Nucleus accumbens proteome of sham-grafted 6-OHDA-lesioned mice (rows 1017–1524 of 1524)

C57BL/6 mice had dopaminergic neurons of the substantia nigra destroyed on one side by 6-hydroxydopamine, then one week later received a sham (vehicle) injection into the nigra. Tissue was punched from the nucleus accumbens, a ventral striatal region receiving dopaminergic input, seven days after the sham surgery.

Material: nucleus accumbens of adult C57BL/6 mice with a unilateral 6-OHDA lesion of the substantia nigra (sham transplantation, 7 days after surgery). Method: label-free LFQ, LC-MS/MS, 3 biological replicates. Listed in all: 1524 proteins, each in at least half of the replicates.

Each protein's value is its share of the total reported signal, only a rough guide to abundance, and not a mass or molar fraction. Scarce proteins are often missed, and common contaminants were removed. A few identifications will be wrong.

Nisch: 59 ppm; Caskin1: 59 ppm; Ociad1: 59 ppm; Lonp1: 59 ppm; Rab35: 59 ppm; Osbpl1a: 58 ppm, seen in 2 of 3; Abi2: 58 ppm; Aqp4: 58 ppm, seen in 2 of 3; Set: 58 ppm; Glo1: 58 ppm.
Kif1a: 58 ppm; Vbp1: 58 ppm; Nbea: 58 ppm; Hibch: 58 ppm; Prepl: 58 ppm; Ptpn11: 57 ppm; Scn2b: 57 ppm; Paics: 57 ppm; Nceh1: 57 ppm; Thop1: 57 ppm.
Nutf2: 57 ppm, seen in 2 of 3; Gabarapl2: 57 ppm; Dmtn: 57 ppm; Madd: 57 ppm, seen in 2 of 3; Atcay: 56 ppm; Fkbp4: 56 ppm; Plcxd3: 56 ppm; Ak3: 56 ppm, seen in 2 of 3; Ermn: 56 ppm; Comtd1: 56 ppm.
Srm: 56 ppm; Hapln1: 55 ppm; Rap2a: 55 ppm; Sdhc: 55 ppm, seen in 2 of 3; Mtnd5: 55 ppm, seen in 2 of 3; Psmd13: 55 ppm; Pef1: 55 ppm; Eif3a: 55 ppm; Ndufb11: 54 ppm, seen in 2 of 3; Psmc1: 54 ppm.
Cyria: 54 ppm; Stxbp5: 54 ppm; Mapk3: 54 ppm, seen in 2 of 3; G6pdx: 54 ppm; Ptprn2: 54 ppm; Dnpep: 54 ppm; Psmb4: 54 ppm, seen in 2 of 3; Grm3: 53 ppm; Pak3: 53 ppm; Coro2b: 53 ppm.
Erc2: 53 ppm; Enpp6: 53 ppm; Mob4: 53 ppm; Scp2: 53 ppm; Phactr1: 53 ppm; Glrx: 53 ppm; Psmb7: 52 ppm; Fam177a1: 52 ppm; Rps19: 52 ppm; Sec22b: 52 ppm, seen in 2 of 3.
Glrx3: 52 ppm; Serbp1: 52 ppm; Gstz1: 52 ppm; Syn3: 51 ppm; Eps15l1: 51 ppm; Tpp2: 51 ppm; Septin4: 51 ppm; Ctnnd2: 51 ppm; Tbc1d24: 51 ppm; Ybx1: 51 ppm.
Ap1g1: 51 ppm; Ngef: 51 ppm; Slc25a18: 50 ppm, seen in 2 of 3; Ptpn5: 50 ppm; Slc12a2: 50 ppm; Fam136a: 50 ppm; Txndc17: 50 ppm; Klc2: 50 ppm; Cmas: 50 ppm; Rps5: 49 ppm, seen in 2 of 3.
Clic4: 49 ppm; Myo1d: 49 ppm; Ppt1: 49 ppm; Stam: 49 ppm; Twf1: 49 ppm; Hnrnpul2: 49 ppm; Aldh3a2: 49 ppm; Cacna2d3: 49 ppm; Nptxr: 49 ppm; Snx1: 49 ppm.
Anxa7: 49 ppm; Alg2: 49 ppm, seen in 2 of 3; Shank3: 49 ppm; Rhot1: 49 ppm; Sccpdh: 49 ppm; Eif2s1: 49 ppm; Gsto1: 49 ppm; Git1: 49 ppm; Rpl9: 49 ppm, seen in 2 of 3; Rps7: 48 ppm.
Mccc2: 48 ppm; Synpr: 48 ppm; Gnpda1: 48 ppm; Txn2: 48 ppm; Decr1: 47 ppm; Ahi1: 47 ppm; Ak4: 47 ppm; Nrn1: 47 ppm; Epdr1: 47 ppm; Cul3: 47 ppm.
Carmil2: 47 ppm, seen in 2 of 3; Smap1: 46 ppm, seen in 2 of 3; Arrb1: 46 ppm; Cul5: 46 ppm; Asah1: 46 ppm; Ehd1: 46 ppm; Gpx1: 46 ppm; Hadh: 46 ppm; Pa2g4: 46 ppm, seen in 2 of 3; Rpl4: 45 ppm.
Nptx1: 45 ppm; Rgs7: 45 ppm; Praf2: 45 ppm; Glg1: 45 ppm; Pcca: 45 ppm, seen in 2 of 3; Psip1: 44 ppm; Xpo7: 44 ppm; Mpp2: 44 ppm; Nit2: 44 ppm; Stk24/Stk26/Stk25: 44 ppm.
Aifm1: 43 ppm, seen in 2 of 3; Rpl7a: 43 ppm; Crk: 43 ppm, seen in 2 of 3; Pafah1b3: 43 ppm, seen in 2 of 3; Rabggta: 43 ppm; Pgls: 43 ppm; Gng12: 43 ppm, seen in 2 of 3; Lypla2: 42 ppm; Erp29: 42 ppm; Ppm1e: 42 ppm.
Snx3: 42 ppm; Sult4a1: 42 ppm; Prpsap2: 42 ppm; Fkbp3: 42 ppm, seen in 2 of 3; Myef2: 42 ppm; Cbx3: 42 ppm, seen in 2 of 3; Rab8b: 42 ppm; Ap3d1: 41 ppm, seen in 2 of 3; Hsd17b4: 41 ppm; Gaa: 41 ppm.
Eif4b: 41 ppm, seen in 2 of 3; Pfdn5: 41 ppm; Alad: 41 ppm; Psmd11: 41 ppm; Rps10: 41 ppm; Tmed9: 41 ppm; Eprs1: 40 ppm; Gart: 40 ppm; Pdcd5: 40 ppm, seen in 2 of 3; Slc25a23: 40 ppm, seen in 2 of 3.
Serpinb1a: 40 ppm, seen in 2 of 3; Cttnbp2: 40 ppm, seen in 2 of 3; Pnp: 39 ppm; Cyb5a: 39 ppm, seen in 2 of 3; Rps27/Rps27l: 39 ppm; Inpp4a: 39 ppm; mt-Nd2: 39 ppm, seen in 2 of 3; Rab5c: 39 ppm, seen in 2 of 3; Ube2m: 39 ppm, seen in 2 of 3; Rab21: 39 ppm, seen in 2 of 3.
Actr3b: 38 ppm, seen in 2 of 3; Psmc5: 38 ppm; Aldh1b1: 38 ppm, seen in 2 of 3; Arpc5: 38 ppm, seen in 2 of 3; Osbpl8: 38 ppm; Ddx3x/D1Pas1: 38 ppm; Sar1b: 38 ppm; Sh3glb1: 37 ppm; Vta1: 37 ppm, seen in 2 of 3; Gprin1: 37 ppm.
Rdx: 37 ppm, seen in 2 of 3; Jpt1: 37 ppm, seen in 2 of 3; Tpd52: 36 ppm, seen in 2 of 3; Hap1: 36 ppm, seen in 2 of 3; Psmd14: 36 ppm; Pip4k2a: 36 ppm; Serpina1d: 36 ppm; Pdia6: 36 ppm; RTRAF: 36 ppm; Psme1: 36 ppm.
Eif2s3x/Eif2s3y: 36 ppm; Get3: 36 ppm, seen in 2 of 3; Dnajc11: 36 ppm; Myo18a: 36 ppm; Rpl13: 36 ppm; Ap3m2: 36 ppm, seen in 2 of 3; Hspa1a/Hspa1b: 35 ppm; Cygb: 35 ppm; Dctn4: 35 ppm; Fsd1: 35 ppm.
Arl6ip5: 35 ppm, seen in 2 of 3; Suclg2: 34 ppm, seen in 2 of 3; Hmox2: 34 ppm; Chl1: 34 ppm; Chmp4b: 34 ppm, seen in 2 of 3; Chmp6: 34 ppm; Psmd3: 34 ppm; Sub1: 34 ppm, seen in 2 of 3; Dync1i1: 34 ppm; Pacsin2: 34 ppm, seen in 2 of 3.
Agap3: 34 ppm, seen in 2 of 3; Picalm: 34 ppm; Sec31a: 33 ppm, seen in 2 of 3; Gars1: 33 ppm, seen in 2 of 3; Anks1b: 33 ppm; Rpn2: 33 ppm; Arl8b: 33 ppm; Dpp3: 33 ppm, seen in 2 of 3; Dync1li2: 33 ppm, seen in 2 of 3; Snrpb/Snrpn: 33 ppm.
Stum: 33 ppm, seen in 2 of 3; Chgb: 33 ppm; Eci2: 32 ppm; Nol3: 32 ppm; Osbp: 32 ppm; Nae1: 32 ppm, seen in 2 of 3; Nadk2: 32 ppm; Cnbp: 32 ppm; Snx12: 32 ppm; Mtcl3: 32 ppm.
Cit: 32 ppm, seen in 2 of 3; Mtx1: 32 ppm; Clip1: 31 ppm; Syt7: 31 ppm, seen in 2 of 3; Slc4a10: 31 ppm; Scamp3: 31 ppm, seen in 2 of 3; Aldh4a1: 31 ppm; Icam5: 31 ppm; Sacm1l: 31 ppm, seen in 2 of 3; Fubp1: 31 ppm.
Clu: 30 ppm; Snph: 30 ppm; Pspc1: 30 ppm; Map2k4: 30 ppm, seen in 2 of 3; Akap12: 30 ppm; Stxbp5l: 30 ppm; Slk: 30 ppm, seen in 2 of 3; Gsk3a: 30 ppm; Fnbp1: 30 ppm; Hdgf: 30 ppm.
Rpl10a: 30 ppm, seen in 2 of 3; Rab9b: 29 ppm, seen in 2 of 3; Hgs: 29 ppm; Rpl27: 29 ppm; Sbf1: 29 ppm, seen in 2 of 3; Fyn: 29 ppm, seen in 2 of 3; Mcu: 29 ppm, seen in 2 of 3; Btf3l4: 29 ppm; Twf2: 29 ppm, seen in 2 of 3; Stk39: 29 ppm.
Snx5: 29 ppm; Psmc4: 29 ppm; Bag5: 29 ppm, seen in 2 of 3; Ube2k: 28 ppm, seen in 2 of 3; Nrxn1: 28 ppm, seen in 2 of 3; Mat2b: 28 ppm; Baiap3: 28 ppm, seen in 2 of 3; Pld3: 28 ppm, seen in 2 of 3; Sec23a: 28 ppm; Slc7a5: 28 ppm, seen in 2 of 3.
Tmx2: 28 ppm; Mccc1: 28 ppm, seen in 2 of 3; Gk: 28 ppm, seen in 2 of 3; Brsk2: 28 ppm; Vars1: 28 ppm; Tpm4: 28 ppm; Strn: 28 ppm, seen in 2 of 3; Wdr47: 28 ppm; Tomm34: 28 ppm; Nt5c: 28 ppm, seen in 2 of 3.
Psmd12: 27 ppm; Btbd17: 27 ppm, seen in 2 of 3; Gabrg2: 27 ppm; Psmc3: 27 ppm; Arpp21: 27 ppm, seen in 2 of 3; Pgrmc2: 27 ppm; Ggct: 27 ppm, seen in 2 of 3; Mapk8ip3: 27 ppm, seen in 2 of 3; Slc16a1: 27 ppm; Nfu1: 27 ppm, seen in 2 of 3.
Pex5l: 27 ppm, seen in 2 of 3; Relch: 26 ppm; Tomm40: 26 ppm, seen in 2 of 3; Hdgfl3: 26 ppm, seen in 2 of 3; Afg3l2: 26 ppm, seen in 2 of 3; Timm44: 26 ppm; Acan: 26 ppm; Mgll: 26 ppm, seen in 2 of 3; Cat: 26 ppm; Lamp1: 26 ppm, seen in 2 of 3.
Por: 26 ppm; Appl1: 26 ppm; Rpl18: 26 ppm, seen in 2 of 3; Jam3: 25 ppm; Vps26a: 25 ppm, seen in 2 of 3; Cnr1: 25 ppm; Diras1: 25 ppm, seen in 2 of 3; Hmgcl: 25 ppm; Eif3l: 25 ppm; Exog: 25 ppm, seen in 2 of 3.
Sipa1l1: 25 ppm, seen in 2 of 3; Mecp2: 24 ppm; Tom1: 24 ppm; Rtcb: 24 ppm, seen in 2 of 3; Cyfip1: 24 ppm; Elavl2/Elavl4: 24 ppm, seen in 2 of 3; Usp7: 24 ppm; Acaa1a/Acaa1b: 24 ppm, seen in 2 of 3; Gspt1: 24 ppm, seen in 2 of 3; Rpl18a: 24 ppm, seen in 2 of 3.
Clip2: 24 ppm; Pam: 24 ppm, seen in 2 of 3; Rbbp4/Rbbp7: 24 ppm, seen in 2 of 3; Unc13a: 24 ppm; Farp1: 24 ppm; Psmd7: 23 ppm, seen in 2 of 3; Mink1: 23 ppm; Dync1i2: 23 ppm, seen in 2 of 3; Enoph1: 23 ppm; Farsb: 23 ppm.
Capza1: 23 ppm, seen in 2 of 3; Isoc1: 23 ppm; Tsfm: 23 ppm, seen in 2 of 3; Ampd2: 23 ppm, seen in 2 of 3; Txndc5: 23 ppm, seen in 2 of 3; Nap1l5: 23 ppm, seen in 2 of 3; Lypla1: 23 ppm, seen in 2 of 3; Nlgn2: 23 ppm, seen in 2 of 3; Me3: 23 ppm, seen in 2 of 3; Ccny: 23 ppm, seen in 2 of 3.
Hspa2: 22 ppm, seen in 2 of 3; Pitpnc1: 22 ppm, seen in 2 of 3; Sparcl1: 22 ppm; Faf2: 22 ppm; Tsnax: 22 ppm, seen in 2 of 3; Uba5: 22 ppm; Fech: 22 ppm, seen in 2 of 3; Acsl1: 22 ppm, seen in 2 of 3; Aco1: 22 ppm; Ank1: 22 ppm.
Safb: 21 ppm, seen in 2 of 3; Ntrk2: 21 ppm; Ap1m1: 21 ppm, seen in 2 of 3; Lgi3: 21 ppm; Chp1: 21 ppm, seen in 2 of 3; Prkar1b: 21 ppm; Xpnpep1: 21 ppm, seen in 2 of 3; Dhrs1: 21 ppm, seen in 2 of 3; Eif5: 21 ppm; Tars1: 20 ppm.
Camk4: 20 ppm; Pitpnm2: 20 ppm, seen in 2 of 3; Mlc1: 20 ppm, seen in 2 of 3; Emc1: 20 ppm, seen in 2 of 3; Nudt2: 20 ppm, seen in 2 of 3; Caprin1: 20 ppm, seen in 2 of 3; Ndel1/Nde1: 20 ppm; Itsn1: 20 ppm, seen in 2 of 3; Kars1: 20 ppm; Nova1: 20 ppm, seen in 2 of 3.
Gorasp2: 20 ppm, seen in 2 of 3; Apoa1: 20 ppm, seen in 2 of 3; Eif3b: 19 ppm, seen in 2 of 3; Slc25a25: 19 ppm, seen in 2 of 3; Agpat1: 19 ppm, seen in 2 of 3; Gria1: 19 ppm, seen in 2 of 3; Adgrl1: 19 ppm; Padi2: 19 ppm, seen in 2 of 3; Itfg1: 19 ppm; Slc25a46: 19 ppm, seen in 2 of 3.
Gng10: 19 ppm, seen in 2 of 3; Chordc1: 19 ppm; Mlec: 19 ppm; Synj2bp: 19 ppm, seen in 2 of 3; Ablim2: 19 ppm, seen in 2 of 3; Rapgef4: 19 ppm; Lrrc47: 19 ppm, seen in 2 of 3; Efr3b: 19 ppm, seen in 2 of 3; Ppp2r5c: 19 ppm; Ddost: 19 ppm.
Agpat3: 18 ppm, seen in 2 of 3; Vps28: 18 ppm, seen in 2 of 3; Hexb: 18 ppm; Ppm1f: 18 ppm; Scai: 18 ppm, seen in 2 of 3; Rars1: 18 ppm, seen in 2 of 3; Ssb: 18 ppm, seen in 2 of 3; Rpn1: 18 ppm, seen in 2 of 3; Gnai3: 18 ppm, seen in 2 of 3; Uba3: 18 ppm, seen in 2 of 3.
Pptc7: 18 ppm, seen in 2 of 3; Abhd12: 18 ppm, seen in 2 of 3; Cacng8: 18 ppm, seen in 2 of 3; Slc9a1: 17 ppm, seen in 2 of 3; Gabbr2: 17 ppm, seen in 2 of 3; Alyref: 17 ppm, seen in 2 of 3; Lamb2: 17 ppm; Surf4: 17 ppm, seen in 2 of 3; Ap1s2: 17 ppm, seen in 2 of 3; Tagln2: 16 ppm, seen in 2 of 3.
Trim3: 16 ppm, seen in 2 of 3; Cyld: 16 ppm, seen in 2 of 3; Agap2: 16 ppm, seen in 2 of 3; Cend1: 16 ppm, seen in 2 of 3; Clptm1: 16 ppm, seen in 2 of 3; Opalin: 16 ppm, seen in 2 of 3; Smap: 16 ppm; Ogt: 15 ppm, seen in 2 of 3; Cnksr2: 15 ppm; Upf1: 15 ppm.
Rabep1: 15 ppm, seen in 2 of 3; Mfsd6: 15 ppm, seen in 2 of 3; Rmdn3: 15 ppm, seen in 2 of 3; Csde1: 15 ppm, seen in 2 of 3; Grm5: 15 ppm, seen in 2 of 3; Gabra1: 15 ppm, seen in 2 of 3; Rpl6: 15 ppm, seen in 2 of 3; Mapk10: 15 ppm, seen in 2 of 3; Stx6: 15 ppm, seen in 2 of 3; Nectin1: 15 ppm, seen in 2 of 3.
Asns: 15 ppm; Traf3: 15 ppm, seen in 2 of 3; Tmem35a: 14 ppm, seen in 2 of 3; Opa3: 14 ppm, seen in 2 of 3; Denr: 14 ppm, seen in 2 of 3; Rab4b: 14 ppm; Bag6: 14 ppm, seen in 2 of 3; Ciapin1: 14 ppm; Tnpo2/Tnpo1: 13 ppm, seen in 2 of 3; Q8C3W1 (Uncharacterized protein C1orf198 homolog): 13 ppm, seen in 2 of 3.
Tmem163: 13 ppm, seen in 2 of 3; Acsl3: 13 ppm, seen in 2 of 3; Gnl1: 13 ppm, seen in 2 of 3; Abce1: 13 ppm, seen in 2 of 3; Vps45: 13 ppm, seen in 2 of 3; Chmp5: 13 ppm, seen in 2 of 3; Rab3gap2: 13 ppm, seen in 2 of 3; Nckipsd: 13 ppm, seen in 2 of 3; Lrrc57: 13 ppm, seen in 2 of 3; Anxa3: 13 ppm, seen in 2 of 3.
Fam98b: 13 ppm, seen in 2 of 3; Nit1: 13 ppm, seen in 2 of 3; Apool: 13 ppm, seen in 2 of 3; Ppp1r14a: 13 ppm, seen in 2 of 3; Arfip2: 13 ppm, seen in 2 of 3; Cnn3: 13 ppm, seen in 2 of 3; Astn1: 13 ppm; Usp46: 13 ppm, seen in 2 of 3; Wdr13: 12 ppm, seen in 2 of 3; Dhrs4: 12 ppm, seen in 2 of 3.
Serpinb6: 12 ppm, seen in 2 of 3; Ccar2: 12 ppm, seen in 2 of 3; Ociad2: 12 ppm, seen in 2 of 3; Ubap2l: 12 ppm, seen in 2 of 3; Slc30a3: 12 ppm, seen in 2 of 3; Iqsec2: 12 ppm; Syt12: 12 ppm, seen in 2 of 3; Wasf3: 12 ppm, seen in 2 of 3; Aimp2: 11 ppm, seen in 2 of 3; Acadsb: 11 ppm, seen in 2 of 3.
Htt: 11 ppm, seen in 2 of 3; Lnpk: 11 ppm; Dpy30: 11 ppm; Ide: 11 ppm, seen in 2 of 3; Ppp6c: 11 ppm; Pip4k2c: 11 ppm, seen in 2 of 3; Adcy9: 11 ppm, seen in 2 of 3; Ppfia2: 10 ppm, seen in 2 of 3; Elp1: 10 ppm, seen in 2 of 3; Huwe1: 10 ppm, seen in 2 of 3.
Gucy1a1: 9.8 ppm, seen in 2 of 3; Vamp3: 9.6 ppm, seen in 2 of 3; Abhd14b: 9.6 ppm, seen in 2 of 3; Cul1: 9.6 ppm, seen in 2 of 3; Wdr77: 9.5 ppm, seen in 2 of 3; Grk2: 9.3 ppm, seen in 2 of 3; Ipo9: 8.7 ppm, seen in 2 of 3; Ralgapb: 8.7 ppm; Atad3a: 8.7 ppm, seen in 2 of 3; Epn2: 8.6 ppm, seen in 2 of 3.
Mecr: 8.5 ppm, seen in 2 of 3; Grin2b: 8.5 ppm, seen in 2 of 3; Uba6: 8.4 ppm, seen in 2 of 3; Farsa: 8.4 ppm, seen in 2 of 3; Ubxn1: 8.3 ppm, seen in 2 of 3; Csnk1d/Csnk1e: 8.1 ppm, seen in 2 of 3; Iqsec3: 7.7 ppm; Cep170: 7.6 ppm, seen in 2 of 3; Ccdc127: 7.5 ppm, seen in 2 of 3; Atat1: 7 ppm, seen in 2 of 3.
Gak: 7 ppm; Tnik: 6.9 ppm, seen in 2 of 3; Inf2: 6.6 ppm; Eif3e: 6.2 ppm; Fundc1: 5.1 ppm, seen in 2 of 3; Amer2: 4.7 ppm, seen in 2 of 3; Unc80: 3.8 ppm, seen in 2 of 3; Specc1: 3.1 ppm, seen in 2 of 3.